## NP_001231869.1 – uroporphyrinogen decarboxylase, Sus scrofa

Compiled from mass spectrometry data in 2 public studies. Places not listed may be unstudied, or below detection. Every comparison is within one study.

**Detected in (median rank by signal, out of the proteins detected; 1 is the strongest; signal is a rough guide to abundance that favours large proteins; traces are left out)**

• skeletal muscle — no. 1400 of 2100 (1 study)
• muscle satellite cells — no. 1900 of 2700 (1 study)

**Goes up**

• satellite cells isolated from skeletal muscle of 3-day-old pigs and expanded in culture; differentiated vs proliferating, DMD: 2x (n=4)